## PURA Purine rich element binding protein A, Gallus gallus [A0A1D5PBN9]

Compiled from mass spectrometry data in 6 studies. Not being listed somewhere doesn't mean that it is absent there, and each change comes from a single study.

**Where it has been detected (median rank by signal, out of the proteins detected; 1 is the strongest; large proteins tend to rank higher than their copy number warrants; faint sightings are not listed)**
- bursa of Fabricius (Gallus gallus with Reticuloendotheliosis virus); rank 1200 of 5600 (1 study)
- brain; rank 1600 of 6300 (1 study)
- liver; rank 1800 of 5300 (1 study)
- chondrogenic micromass culture; rank 2400 of 5900 (1 study)
- DT40 cells; rank 2900 of 5100 (2 studies, 2500 to 3200)

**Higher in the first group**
- day 15 vs day 1 of chondrogenic culture — chondrogenic micromass cultures from chicken embryonic limb bud chondroprogenitor cells — 3.1x (n=3)
- day 6 vs day 1 of chondrogenic culture — chondrogenic micromass cultures from chicken embryonic limb bud chondroprogenitor cells — 1.5x (n=3)